Title: Cavia porcellus Vwf – Uncharacterized protein [H0UV08]

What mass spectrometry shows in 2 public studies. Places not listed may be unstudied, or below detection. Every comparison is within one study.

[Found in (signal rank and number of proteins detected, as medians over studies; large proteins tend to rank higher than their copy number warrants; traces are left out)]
• choroid — no. 88 of 6700 (1 study)
• sclera — no. 770 of 6100 (1 study)

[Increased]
• aortic constriction plus isoproterenol heart failure vs sham control — left ventricle free wall of guinea pig hearts — 2.4× (n=4)